**Pseudomonas putida Molybdopterin-synthase adenylyltransferase (moeB)**

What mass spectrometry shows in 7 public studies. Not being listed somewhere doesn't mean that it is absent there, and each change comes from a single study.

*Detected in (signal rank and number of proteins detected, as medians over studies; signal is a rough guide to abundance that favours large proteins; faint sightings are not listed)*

- cultured cells — no. 1200 of 2100 (7 studies, 930 to 1500)

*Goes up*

- Pseudomonas putida KT2440 CRISPRi strains engineered for isoprenol production; CRISPRi PP_0813+PP_0814+PP_0815 vs control strain: 1.8-fold (n=3)

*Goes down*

- Pseudomonas putida KT2440 CRISPRi strains engineered for isoprenol production; CRISPRi PP_0368+PP_0812+PP_0814 vs control strain: 2-fold (n=3)